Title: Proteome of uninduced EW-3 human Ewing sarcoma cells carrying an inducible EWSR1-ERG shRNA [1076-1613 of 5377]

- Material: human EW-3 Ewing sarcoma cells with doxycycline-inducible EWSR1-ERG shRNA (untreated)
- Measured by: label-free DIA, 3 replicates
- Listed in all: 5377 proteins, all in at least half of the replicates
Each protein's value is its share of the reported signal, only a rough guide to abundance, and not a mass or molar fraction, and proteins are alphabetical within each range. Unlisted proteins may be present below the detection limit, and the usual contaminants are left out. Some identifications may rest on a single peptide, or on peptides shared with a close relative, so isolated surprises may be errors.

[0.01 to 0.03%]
Gene	Description
ABHD10	Palmitoyl-protein thioesterase ABHD10, mitochondrial
ACADM	Medium-chain specific acyl-CoA dehydrogenase, mitochondrial
ACBD3	Golgi resident protein GCP60
ACSL3	Fatty acid CoA ligase Acsl3
ADSL	Adenylosuccinate lyase
AGL	Glycogen debranching enzyme
AIMP2	Aminoacyl tRNA synthase complex-interacting multifunctional protein 2
ALDH3A2	Aldehyde dehydrogenase family 3 member A2
ANXA11	Annexin A11
ANXA7	Annexin A7
AP1B1	AP-1 complex subunit beta-1
AP1G1	AP-1 complex subunit gamma-1
AP3D1	AP-3 complex subunit delta-1
APAF1	Apoptotic protease-activating factor 1
APMAP	Adipocyte plasma membrane-associated protein
AQR	RNA helicase aquarius
ARHGAP1	Rho GTPase-activating protein 1
ARHGEF40	Rho guanine nucleotide exchange factor 40
ARL3	ADP-ribosylation factor-like protein 3
ASCC3	Activating signal cointegrator 1 complex subunit 3
ATP1B3	Sodium/potassium-transporting ATPase subunit beta-3
ATP2B4	Plasma membrane calcium-transporting ATPase 4
ATP5MF	ATP synthase F(0) complex subunit f, mitochondrial
ATP5MG	ATP synthase F(0) complex subunit g, mitochondrial
ATP5PB	ATP synthase peripheral stalk subunit b, mitochondrial
BAG6	Large proline-rich protein BAG6
BCAP31	B-cell receptor-associated protein 31
BCAS3	BCAS3 microtubule associated cell migration factor
BLOC1S6	Biogenesis of lysosome-related organelles complex 1 subunit 6
BOD1L1	Biorientation of chromosomes in cell division protein 1-like 1
BPNT1	3'(2'),5'-bisphosphate nucleotidase 1
BZW2	eIF5-mimic protein 1
CARS2	Probable cysteine--tRNA ligase, mitochondrial
CBX1	Chromobox protein homolog 1
CCDC93	Coiled-coil domain-containing protein 93
CCT6B	T-complex protein 1 subunit zeta-2
CEP170	Centrosomal protein of 170 kDa
CEP350	Centrosome-associated protein 350
CHMP5	Charged multivesicular body protein 5
CHORDC1	Cysteine and histidine-rich domain-containing protein 1
CLASP1	CLIP-associating protein 1
CLPTM1	Putative lipid scramblase CLPTM1
CLPX	ATP-dependent clpX-like chaperone, mitochondrial
CNOT7	CCR4-NOT transcription complex subunit 7
CNP	2',3'-cyclic-nucleotide 3'-phosphodiesterase
COL15A1	Collagen alpha-1(XV) chain
COL3A1	Collagen alpha-1(III) chain
COPS2	COP9 signalosome complex subunit 2
COPS3	COP9 signalosome complex subunit 3
COPS8	COP9 signalosome complex subunit 8
COPZ1	Coatomer subunit zeta-1
CORO1B	Coronin-1B
CORO1C	Coronin-1C
CPNE1	Copine-1
CPSF2	Cleavage and polyadenylation specificity factor subunit 2
CPSF3	Cleavage and polyadenylation specificity factor subunit 3
CRK	Adapter molecule crk
CSNK2A2	Casein kinase II subunit alpha'
CSTF3	Cleavage stimulation factor subunit 3
CUL3	Cullin-3
CUL5	Cullin-5
CYFIP1	Cytoplasmic FMR1-interacting protein 1
DARS2	Aspartate--tRNA ligase, mitochondrial
DDX24	ATP-dependent RNA helicase DDX24
DEK	Protein DEK
DENND4A	C-myc promoter-binding protein
DHCR7	7-dehydrocholesterol reductase
DHX29	ATP-dependent RNA helicase DHX29
DKC1	H/ACA ribonucleoprotein complex subunit DKC1
DLAT	Dihydrolipoyllysine-residue acetyltransferase component of pyruvate dehydrogenase complex, mitochondrial
DLD	Dihydrolipoyl dehydrogenase, mitochondrial
DNAJC13	DnaJ homolog subfamily C member 13
DNMT1	DNA (cytosine-5)-methyltransferase 1
DST	Dystonin
DUT	Deoxyuridine 5'-triphosphate nucleotidohydrolase, mitochondrial
DYNC1LI2	Cytoplasmic dynein 1 light intermediate chain 2
EEA1	Early endosome antigen 1
EIF2S3	Eukaryotic translation initiation factor 2 subunit 3
EIF4E	Eukaryotic translation initiation factor 4E
EIF5	Eukaryotic translation initiation factor 5
ELAC2	Zinc phosphodiesterase ELAC protein 2
ENOPH1	Enolase-phosphatase E1
EP400	E1A-binding protein p400
ERLIN2	Erlin-2
ERP44	Endoplasmic reticulum resident protein 44
EXOC4	Exocyst complex component 4
FABP5	Fatty acid-binding protein 5
FAF2	FAS-associated factor 2
FAM167B	Protein FAM167B
FAM98B	Protein FAM98B
FBXO38	F-box only protein 38
FKBP1A	Peptidyl-prolyl cis-trans isomerase FKBP1A
FKBP8	Peptidyl-prolyl cis-trans isomerase FKBP8
FTO	Alpha-ketoglutarate-dependent dioxygenase FTO
FTSJ3	pre-rRNA 2'-O-ribose RNA methyltransferase FTSJ3
GALK1	Galactokinase
GATD3	Glutamine amidotransferase-like class 1 domain-containing protein 3, mitochondrial
GFUS	GDP-L-fucose synthase
GID4	Glucose-induced degradation protein 4 homolog
GINS1	DNA replication complex GINS protein PSF1
GMPR2	GMP reductase 2
GNAI3	Guanine nucleotide-binding protein G(i) subunit alpha-3
GNB2	Guanine nucleotide-binding protein G(I)/G(S)/G(T) subunit beta-2
GNL3	Guanine nucleotide-binding protein-like 3
GOLGA4	Golgin subfamily A member 4
GOLIM4	Golgi integral membrane protein 4
GRHPR	Glyoxylate reductase/hydroxypyruvate reductase
GRWD1	Glutamate-rich WD repeat-containing protein 1
GSN	Gelsolin
GSS	Glutathione synthetase
GSTM2	Glutathione S-transferase Mu 2
GTPBP1	GTP-binding protein 1
GYS1	Glycogen [starch] synthase, muscle
HACD3	Very-long-chain (3R)-3-hydroxyacyl-CoA dehydratase 3
HDAC1	Histone deacetylase 1
HEATR1	HEAT repeat-containing protein 1
HK2	Hexokinase-2
HMCN1	Hemicentin-1
HMGA1	High mobility group protein HMG-I/HMG-Y
HMGCS1	Hydroxymethylglutaryl-CoA synthase, cytoplasmic
HOXC10	Homeobox protein Hox-C10
HSPA12B	Heat shock 70 kDa protein 12B
HSPB1	Heat shock protein beta-1
HTATSF1	17S U2 SnRNP complex component HTATSF1
HTT	Huntingtin
IGF2BP3	Insulin-like growth factor 2 mRNA-binding protein 3
ITGA1	Integrin alpha-1
ITPA	Inosine triphosphate pyrophosphatase
KALRN	Kalirin
KATNAL2	Katanin p60 ATPase-containing subunit A-like 2
KIF23	Kinesin-like protein KIF23
KLC1	Kinesin light chain 1
KLHL7	Kelch-like protein 7
LAMA3	Laminin subunit alpha-3
LMNA	Prelamin-A/C
LPP	Lipoma-preferred partner
LUC7L3	Luc7-like protein 3
MAD2L1	Mitotic spindle assembly checkpoint protein MAD2A
MAGI3	Membrane-associated guanylate kinase, WW and PDZ domain-containing protein 3
MCMBP	Mini-chromosome maintenance complex-binding protein
MCTS1	Malignant T-cell-amplified sequence 1
MEMO1	Protein MEMO1
MGST3	Glutathione S-transferase 3, mitochondrial
MICOS13	MICOS complex subunit MIC13
MLEC	Malectin
MOGS	Mannosyl-oligosaccharide glucosidase
MOV10	Helicase MOV-10
MRE11	Double-strand break repair protein MRE11
MTCH2	Mitochondrial carrier homolog 2
MTHFD1L	Monofunctional C1-tetrahydrofolate synthase, mitochondrial
MVP	Major vault protein
MYH14	Myosin-14
MZT1	Mitotic-spindle organizing protein 1
NAGK	N-acetyl-D-glucosamine kinase
NAMPT	Nicotinamide phosphoribosyltransferase
NAPA	Alpha-soluble NSF attachment protein
NCAPG	Condensin complex subunit 3
NDUFA10	NADH dehydrogenase [ubiquinone] 1 alpha subcomplex subunit 10, mitochondrial
NDUFB10	NADH dehydrogenase [ubiquinone] 1 beta subcomplex subunit 10
NDUFB11	NADH dehydrogenase [ubiquinone] 1 beta subcomplex subunit 11, mitochondrial
NDUFS7	NADH dehydrogenase [ubiquinone] iron-sulfur protein 7, mitochondrial
NID2	Nidogen-2
NIN	Ninein
NLE1	Notchless protein homolog 1
NLN	Neurolysin, mitochondrial
NME2	Nucleoside diphosphate kinase B
NMT1	Glycylpeptide N-tetradecanoyltransferase 1
NSFL1C	NSFL1 cofactor p47
NUSAP1	Nucleolar and spindle-associated protein 1
OGDH	2-oxoglutarate dehydrogenase complex component E1
OPA1	Dynamin-like GTPase OPA1, mitochondrial
OXSR1	Serine/threonine-protein kinase OSR1
PABPN1	Polyadenylate-binding protein 2
PAF1	RNA polymerase II-associated factor 1 homolog
PAIP1	Polyadenylate-binding protein-interacting protein 1
PC	Pyruvate carboxylase, mitochondrial
PCLO	Protein piccolo
PDAP1	28 kDa heat- and acid-stable phosphoprotein
PDCD4	Programmed cell death protein 4
PDCD6	Programmed cell death protein 6
PDS5A	Sister chromatid cohesion protein PDS5 homolog A
PEPD	Xaa-Pro dipeptidase
PES1	Pescadillo homolog
PFKL	ATP-dependent 6-phosphofructokinase, liver type
PGM2	Phosphopentomutase
PGP	Glycerol-3-phosphate phosphatase
PHYHD1	Phytanoyl-CoA dioxygenase domain-containing protein 1
PLIN3	Perilipin-3
PLOD1	Procollagen-lysine,2-oxoglutarate 5-dioxygenase 1
PLXNB2	Plexin-B2
PLXND1	Plexin-D1
PNN	Pinin
POLD1	DNA polymerase delta catalytic subunit
POLR2A	DNA-directed RNA polymerase II subunit RPB1
PPCS	Phosphopantothenate--cysteine ligase
PPIL1	Peptidyl-prolyl cis-trans isomerase-like 1
PPME1	Protein phosphatase methylesterase 1
PPP1CB	Serine/threonine-protein phosphatase PP1-beta catalytic subunit
PPP1R12A	Protein phosphatase 1 regulatory subunit 12A
PPP1R8	Nuclear inhibitor of protein phosphatase 1
PREP	Prolyl endopeptidase
PRKAR2A	cAMP-dependent protein kinase type II-alpha regulatory subunit
PRPF3	U4/U6 small nuclear ribonucleoprotein Prp3
PRPF40A	Pre-mRNA-processing factor 40 homolog A
PRRC2A	Protein PRRC2A
PRX	Periaxin
PSMB6	Proteasome subunit beta type-6
PSMB7	Proteasome subunit beta type-7
PSMD7	26S proteasome non-ATPase regulatory subunit 7
PSPH	Phosphoserine phosphatase
PTBP2	Polypyrimidine tract-binding protein 2
PTK2	Focal adhesion kinase 1
PTK7	Inactive tyrosine-protein kinase 7
PTPA	Serine/threonine-protein phosphatase 2A activator
PTPN11	Tyrosine-protein phosphatase non-receptor type 11
PTPN13	Tyrosine-protein phosphatase non-receptor type 13
PUS7	Pseudouridylate synthase 7 homolog
RAB18	Ras-related protein Rab-18
RAB21	Ras-related protein Rab-21
RABGAP1	Rab GTPase-activating protein 1
RABL6	Rab-like protein 6
RAC1	Ras-related C3 botulinum toxin substrate 1
RAD23A	UV excision repair protein RAD23 homolog A
RAD23B	UV excision repair protein RAD23 homolog B
RANBP2	E3 SUMO-protein ligase RanBP2
RANBP3	Ran-binding protein 3
RAVER1	Ribonucleoprotein PTB-binding 1
RCN2	Reticulocalbin-2
RELA	Transcription factor p65
RFC1	Replication factor C subunit 1
RFC2	Replication factor C subunit 2
RFC4	Replication factor C subunit 4
RP2	Protein XRP2
RPF2	Ribosome production factor 2 homolog
RPL34	Large ribosomal subunit protein eL34
RPS12	Small ribosomal subunit protein eS12
RSU1	Ras suppressor protein 1
SARNP	SAP domain-containing ribonucleoprotein
SART1	U4/U6.U5 tri-snRNP-associated protein 1
SCARB2	Lysosome membrane protein 2
SCRN1	Secernin-1
SEC23A	Protein transport protein Sec23A
SEC23B	Protein transport protein Sec23B
SEC23IP	SEC23-interacting protein
SEC63	Translocation protein SEC63 homolog
SEPHS1	Selenide, water dikinase 1
SH3GL1	Endophilin-A2
SHC1	SHC-transforming protein 1
SKIC2	Superkiller complex protein 2
SLC1A5	Neutral amino acid transporter B(0)
SLC20A2	Sodium-dependent phosphate transporter 2
SLC25A11	Mitochondrial 2-oxoglutarate/malate carrier protein
SLC25A24	Mitochondrial adenyl nucleotide antiporter SLC25A24
SLC25A6	ADP/ATP translocase 3
SLC6A9	Sodium- and chloride-dependent glycine transporter 1
SMARCA4	SWI/SNF-related matrix-associated actin-dependent regulator of chromatin subfamily A member 4
SMCHD1	Structural maintenance of chromosomes flexible hinge domain-containing protein 1
SMG7	Nonsense-mediated mRNA decay factor SMG7
SMS	Spermine synthase
SNX2	Sorting nexin-2
SNX5	Sorting nexin-5
SON	Protein SON
SORBS2	Sorbin and SH3 domain-containing protein 2
SPAG9	C-Jun-amino-terminal kinase-interacting protein 4
SRP72	Signal recognition particle subunit SRP72
SRSF11	Serine/arginine-rich splicing factor 11
SSR4	Translocon-associated protein subunit delta
STRBP	Spermatid perinuclear RNA-binding protein
SUCLG1	Succinate--CoA ligase [ADP/GDP-forming] subunit alpha, mitochondrial
TBCA	Tubulin-specific chaperone A
TBL1XR1	F-box-like/WD repeat-containing protein TBL1XR1
TCEA1	Transcription elongation factor A protein 1
TCERG1	Transcription elongation regulator 1
TGFBI	Transforming growth factor-beta-induced protein ig-h3
THNSL1	Threonine synthase-like 1
THOC2	THO complex subunit 2
THUMPD1	THUMP domain-containing protein 1
TIMM44	Mitochondrial import inner membrane translocase subunit TIM44
TIPRL	TIP41-like protein
TJP1	Tight junction protein 1
TMED10	Transmembrane emp24 domain-containing protein 10
TMX1	Thioredoxin-related transmembrane protein 1
TMX3	Protein disulfide-isomerase TMX3
TOPBP1	DNA topoisomerase 2-binding protein 1
TPP2	Tripeptidyl-peptidase 2
TRAM1	Translocating chain-associated membrane protein 1
TRMT10C	tRNA methyltransferase 10 homolog C
TSR1	Pre-rRNA-processing protein TSR1 homolog
UBA3	NEDD8-activating enzyme E1 catalytic subunit
UBE2M	NEDD8-conjugating enzyme Ubc12
UBE2V2	Ubiquitin-conjugating enzyme E2 variant 2
UBE3A	Ubiquitin-protein ligase E3A
UBN1	Ubinuclein-1
UBR1	E3 ubiquitin-protein ligase UBR1
UFD1	Ubiquitin recognition factor in ER-associated degradation protein 1
UGP2	UTP--glucose-1-phosphate uridylyltransferase
UNC45A	Protein unc-45 homolog A
UROD	Uroporphyrinogen decarboxylase
USP10	Ubiquitin carboxyl-terminal hydrolase 10
USP11	Ubiquitin carboxyl-terminal hydrolase 11
USP39	Ubiquitin carboxyl-terminal hydrolase 39
USP9X	Ubiquitin carboxyl-terminal hydrolase 9X
UTP11	Probable U3 small nucleolar RNA-associated protein 11
UTS2	Urotensin-2
VAPA	Vesicle-associated membrane protein-associated protein A
VILL	Villin-like protein
VRK1	Serine/threonine-protein kinase VRK1
WAPL	Wings apart-like protein homolog
WASHC5	WASH complex subunit 5
WDR12	Ribosome biogenesis protein WDR12
WTAP	Pre-mRNA-splicing regulator WTAP
XPNPEP1	Xaa-Pro aminopeptidase 1
YBX3	Y-box-binding protein 3
YLPM1	YLP motif-containing protein 1
ZNF207	BUB3-interacting and GLEBS motif-containing protein ZNF207
ZNF326	DBIRD complex subunit ZNF326
ZNF638	Zinc finger protein 638
ZZEF1	Zinc finger ZZ-type and EF-hand domain-containing protein 1

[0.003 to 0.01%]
Gene name	Protein
ABCB11	Bile salt export pump
ABCB6	ATP-binding cassette sub-family B member 6
ACACA	Acetyl-CoA carboxylase 1
ACP1	Low molecular weight phosphotyrosine protein phosphatase
ADK	Adenosine kinase
ADRM1	Proteasomal ubiquitin receptor ADRM1
AFG3L2	Mitochondrial inner membrane m-AAA protease component AFG3L2
AMPD2	AMP deaminase 2
ANK3	Ankyrin-3
ARID1A	AT-rich interactive domain-containing protein 1A
ASH2L	Set1/Ash2 histone methyltransferase complex subunit ASH2
ATP13A1	Endoplasmic reticulum transmembrane helix translocase
BAZ1A	Bromodomain adjacent to zinc finger domain protein 1A
BROX	BRO1 domain-containing protein BROX
BYSL	Bystin
CAB39	Calcium-binding protein 39
CACNA2D1	Voltage-dependent calcium channel subunit alpha-2/delta-1
CALD1	Caldesmon
CAPNS1	Calpain small subunit 1
CAST	Calpastatin
CD81	CD81 antigen
CDC73	Parafibromin
CHERP	Calcium homeostasis endoplasmic reticulum protein
CHMP4B	Charged multivesicular body protein 4b
CIAPIN1	Anamorsin
CLUH	Clustered mitochondria protein homolog
CNIH4	Protein cornichon homolog 4
CRABP1	Cellular retinoic acid-binding protein 1
CRNKL1	Crooked neck-like protein 1
CSTF1	Cleavage stimulation factor subunit 1
CTBP1	C-terminal-binding protein 1
CTR9	RNA polymerase-associated protein CTR9 homolog
CUTA	Protein CutA
CYP20A1	Cytochrome P450 20A1
DAD1	Dolichyl-diphosphooligosaccharide--protein glycosyltransferase subunit DAD1
DCTN3	Dynactin subunit 3
DDX19A	ATP-dependent RNA helicase DDX19A
DIS3	Exosome complex exonuclease RRP44
DNAJB11	DnaJ homolog subfamily B member 11
DNM2	Dynamin-2
DNPH1	5-hydroxymethyl-dUMP N-hydrolase
DPP8	Dipeptidyl peptidase 8
DRG1	Developmentally-regulated GTP-binding protein 1
DSP	Desmoplakin
EEF2K	Eukaryotic elongation factor 2 kinase
EHHADH	Peroxisomal bifunctional enzyme
EIF2AK2	Interferon-induced, double-stranded RNA-activated protein kinase
EIF3K	Eukaryotic translation initiation factor 3 subunit K
EIF4G3	Eukaryotic translation initiation factor 4 gamma 3
EMD	Emerin
ENTPD3	Ectonucleoside triphosphate diphosphohydrolase 3
EXOSC10	Exosome complex component 10
FBLL1	RNA 2'-O-methyltransferase FBLL1
FKBP2	Peptidyl-prolyl cis-trans isomerase FKBP2
FNTA	Protein farnesyltransferase/geranylgeranyltransferase type-1 subunit alpha
FOCAD	Focadhesin
GAPVD1	GTPase-activating protein and VPS9 domain-containing protein 1
GBA1	Lysosomal acid glucosylceramidase
GGH	Gamma-glutamyl hydrolase
GIT2	ARF GTPase-activating protein GIT2
GNL1	Guanine nucleotide-binding protein-like 1
GORASP2	Golgi reassembly-stacking protein 2
GTF2H1	General transcription factor IIH subunit 1
H1-10	Histone H1.10
HDGFL2	Hepatoma-derived growth factor-related protein 2
HGS	Hepatocyte growth factor-regulated tyrosine kinase substrate
HIBCH	3-hydroxyisobutyryl-CoA hydrolase, mitochondrial
HM13	Signal peptide peptidase
HNRNPLL	Heterogeneous nuclear ribonucleoprotein L-like
HPRT1	Hypoxanthine-guanine phosphoribosyltransferase
HSD17B12	Very-long-chain 3-oxoacyl-CoA reductase
IDE	Insulin-degrading enzyme
IFIT3	Interferon-induced protein with tetratricopeptide repeats 3
IMPDH1	Inosine-5'-monophosphate dehydrogenase 1
ISYNA1	Inositol-3-phosphate synthase 1
JAM3	Junctional adhesion molecule C
JPT1	Jupiter microtubule associated homolog 1
KHDRBS3	KH domain-containing, RNA-binding, signal transduction-associated protein 3
KIF2A	Kinesin-like protein KIF2A
KPNA1	Importin subunit alpha-5
KPNA6	Importin subunit alpha-7
LAMB1	Laminin subunit beta-1
LAMC1	Laminin subunit gamma-1
LIMCH1	LIM and calponin homology domains-containing protein 1
LRRC40	Leucine-rich repeat-containing protein 40
LSM7	U6 snRNA-associated Sm-like protein LSm7
LSS	Lanosterol synthase
LYPLA2	Acyl-protein thioesterase 2
MAGED2	Melanoma-associated antigen D2
MAN2A1	Alpha-mannosidase 2
MAN2B1	Lysosomal alpha-mannosidase
MAP1S	Microtubule-associated protein 1S
MDC1	Mediator of DNA damage checkpoint protein 1
MIA3	Transport and Golgi organization protein 1 homolog
MPHOSPH10	U3 small nucleolar ribonucleoprotein protein MPP10
MRPL37	Large ribosomal subunit protein mL37
MRTO4	mRNA turnover protein 4 homolog
MTOR	Serine/threonine-protein kinase mTOR
MTPAP	Poly(A) RNA polymerase, mitochondrial
MYG1	MYG1 exonuclease
MYO10	Unconventional myosin-X
NACA2	Nascent polypeptide-associated complex subunit alpha-2
NCLN	BOS complex subunit NCLN
NCOA5	Nuclear receptor coactivator 5
NDUFA13	NADH dehydrogenase [ubiquinone] 1 alpha subcomplex subunit 13
NDUFA4	Cytochrome c oxidase subunit NDUFA4
NDUFV2	NADH dehydrogenase [ubiquinone] flavoprotein 2, mitochondrial
NELFB	Negative elongation factor B
NIFK	MKI67 FHA domain-interacting nucleolar phosphoprotein
NIPSNAP2	Protein NipSnap homolog 2
NT5C	5'(3')-deoxyribonucleotidase, cytosolic type
NUCB1	Nucleobindin-1
NUDT12	NAD-capped RNA hydrolase NUDT12
NUP43	Nucleoporin Nup43
NUP98	Nuclear pore complex protein Nup98-Nup96
OBSL1	Obscurin-like protein 1
OGT	UDP-N-acetylglucosamine--peptide N-acetylglucosaminyltransferase 110 kDa subunit
OR1M1	Olfactory receptor 1M1
OSBP	Oxysterol-binding protein 1
PALM2AKAP2	PALM2-AKAP2 fusion protein
PALS2	Protein PALS2
PAPOLA	Poly(A) polymerase alpha
PARP9	Protein mono-ADP-ribosyltransferase PARP9
PBK	Lymphokine-activated killer T-cell-originated protein kinase
PCBD2	Pterin-4-alpha-carbinolamine dehydratase 2
PCBP3	Poly(rC)-binding protein 3
PCMT1	Protein-L-isoaspartate(D-aspartate) O-methyltransferase
PDRG1	p53 and DNA damage-regulated protein 1
PGM3	Phosphoacetylglucosamine mutase
PIN1	Peptidyl-prolyl cis-trans isomerase NIMA-interacting 1
PKP1	Plakophilin-1
PLOD3	Multifunctional procollagen lysine hydroxylase and glycosyltransferase LH3
PLPBP	Pyridoxal phosphate homeostasis protein
PM20D2	Xaa-Arg dipeptidase
PMPCA	Mitochondrial-processing peptidase subunit alpha
PMPCB	Mitochondrial-processing peptidase subunit beta
PPAT	Amidophosphoribosyltransferase
PPID	Peptidyl-prolyl cis-trans isomerase D
PPM1B	Protein phosphatase 1B
PPP1CC	Serine/threonine-protein phosphatase PP1-gamma catalytic subunit
PPP1R7	Protein phosphatase 1 regulatory subunit 7
PPP4C	Serine/threonine-protein phosphatase 4 catalytic subunit
PPP6R3	Serine/threonine-protein phosphatase 6 regulatory subunit 3
PPWD1	Peptidylprolyl isomerase domain and WD repeat-containing protein 1
PRPF4	U4/U6 small nuclear ribonucleoprotein Prp4
PRPS1	Ribose-phosphate pyrophosphokinase 1
PSAP	Prosaposin
PTPRF	Receptor-type tyrosine-protein phosphatase F
QRICH1	Transcriptional regulator QRICH1
RAB1A	Ras-related protein Rab-1A
RAB6A	Ras-related protein Rab-6A
RALGAPB	Ral GTPase-activating protein subunit beta
RBM42	RNA-binding protein 42
RCOR1	REST corepressor 1
RECQL5	ATP-dependent DNA helicase Q5
RHOA	Transforming protein RhoA
RIC8A	Chaperone Ric-8A
RIF1	Telomere-associated protein RIF1
ROCK2	Rho-associated protein kinase 2
RPL37A	Large ribosomal subunit protein eL43
RPS27A	Ubiquitin-ribosomal protein eS31 fusion protein
RRP1B	Ribosomal RNA processing protein 1 homolog B
RRS1	Ribosome biogenesis regulatory protein homolog
S100A9	Protein S100-A9
SAMM50	Sorting and assembly machinery component 50 homolog
SCFD1	Sec1 family domain-containing protein 1
SDHB	Succinate dehydrogenase [ubiquinone] iron-sulfur subunit, mitochondrial
SEC61B	Protein transport protein Sec61 subunit beta
SEC61G	Protein transport protein Sec61 subunit gamma
SEPTIN5	Septin-5
SF3B6	Splicing factor 3B subunit 6
SGTA	Small glutamine-rich tetratricopeptide repeat-containing protein alpha
SGTB	Small glutamine-rich tetratricopeptide repeat-containing protein beta
SH3PXD2B	SH3 and PX domain-containing protein 2B
SLC26A6	Solute carrier family 26 member 6
SLFN11	Schlafen family member 11
SMARCB1	SWI/SNF-related matrix-associated actin-dependent regulator of chromatin subfamily B member 1
SMARCD1	SWI/SNF-related matrix-associated actin-dependent regulator of chromatin subfamily D member 1
SMARCE1	SWI/SNF-related matrix-associated actin-dependent regulator of chromatin subfamily E member 1
SNW1	SNW domain-containing protein 1
SNX1	Sorting nexin-1
SNX9	Sorting nexin-9
SRRM1	Serine/arginine repetitive matrix protein 1
SRSF5	Serine/arginine-rich splicing factor 5
SRSF9	Serine/arginine-rich splicing factor 9
SSBP1	Single-stranded DNA-binding protein, mitochondrial
STAT6	Signal transducer and activator of transcription 6
STK4	Serine/threonine-protein kinase 4
STOM	Stomatin
SUGP2	SURP and G-patch domain-containing protein 2
SUMF2	Inactive C-alpha-formylglycine-generating enzyme 2
SYPL1	Synaptophysin-like protein 1
TBRG4	FAST kinase domain-containing protein 4
TEX10	Testis-expressed protein 10
TIA1	Cytotoxic granule associated RNA binding protein TIA1
TIMM50	Mitochondrial import inner membrane translocase subunit TIM50
TM9SF3	Transmembrane 9 superfamily member 3
TNPO2	Transportin-2
TOMM34	Mitochondrial import receptor subunit TOM34
TPD52L2	Tumor protein D54
TPM1	Tropomyosin alpha-1 chain
TRA2A	Transformer-2 protein homolog alpha
TRIP13	Pachytene checkpoint protein 2 homolog
TSFM	Elongation factor Ts, mitochondrial
TSNAX	Translin-associated protein X
TUBA4A	Tubulin alpha-4A chain
TUBGCP3	Gamma-tubulin complex component 3
TWF1	Twinfilin-1
TXNDC5	Thioredoxin domain-containing protein 5
UBE2O	(E3-independent) E2 ubiquitin-conjugating enzyme
UBFD1	Ubiquitin domain-containing protein UBFD1
UFL1	E3 UFM1-protein ligase 1
USP4	Ubiquitin carboxyl-terminal hydrolase 4
USP47	Ubiquitin carboxyl-terminal hydrolase 47
VAV2	Guanine nucleotide exchange factor VAV2
WDR82	WD repeat-containing protein 82
ZC3H11A	Zinc finger CCCH domain-containing protein 11A
ZC3HAV1	Zinc finger CCCH-type antiviral protein 1
ZNF532	Zinc finger protein 532
ZPR1	Zinc finger protein ZPR1